DLD, Dihydrolipoyl dehydrogenase, mitochondrial in Bos taurus

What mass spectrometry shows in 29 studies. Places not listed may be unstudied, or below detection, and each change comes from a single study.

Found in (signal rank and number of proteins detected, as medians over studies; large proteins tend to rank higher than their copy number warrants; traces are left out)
- 4-6 cell embryo: rank 64 of 1600 (1 study)
- rumen wall: rank 40 of 560 (1 study)
- embryo: rank 80 of 1700 (1 study)
- 8-12 cell embryo: rank 80 of 1600 (1 study)
- kidney: rank 190 of 5200 (1 study)
- sperm: rank 150 of 1700 (3 studies, 120 to 250)
- longissimus thoracis muscle: rank 100 of 600 (1 study)
- liver: rank 130 of 720 (1 study)
- arcuate nucleus: rank 320 of 4300 (1 study)
- skeletal muscle: rank 170 of 940 (1 study)
- cerebral cortex: rank 200 of 1200 (1 study)
- oocytes: rank 150 of 700 (2 studies, 90 to 220)
- anterior pituitary: rank 360 of 3800 (1 study)
- MDBK cells (Bos taurus with Caprine alphaherpesvirus 1): rank 350 of 3100 (1 study)
- MDBK cells: rank 370 of 3100 (1 study)
- granulosa cells: rank 460 of 4100 (1 study)
- blastocyst: rank 380 of 2200 (2 studies, 110 to 650)
- testis: rank 590 of 4400 (1 study)
- rumen epithelium: rank 540 of 3000 (1 study)
- myoblasts: rank 700 of 4800 (1 study)
- soft palate epithelial cells (Bos taurus with Foot-and-mouth disease virus): rank 630 of 2400 (1 study)
- corpus luteum: rank 550 of 1700 (1 study)
- cumulus cells: rank 730 of 2100 (1 study)
- submandibular gland: rank 1000 of 3100 (1 study)
- endometrial epithelial cells: rank 800 of 1700 (1 study)
- milk somatic cells: rank 950 of 1500 (1 study)

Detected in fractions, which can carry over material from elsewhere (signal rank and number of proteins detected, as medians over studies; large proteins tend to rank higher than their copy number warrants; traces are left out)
- heart, mitochondria: rank 80 of 3500 (1 study)
- liver, membranes: rank 280 of 1000 (1 study)
- rod outer segments, membranes: rank 540 of 2900 (1 study)

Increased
- corpus luteum of German Fleckvieh dairy cows | estrous cycle day 8-12 vs day 5-7 | 2x (n=8)
- primary bovine myoblast lines derived from skeletal muscle and expanded in culture | conventional differentiation medium vs undifferentiated myoblasts in myoblast medium | 1.7x (n=2)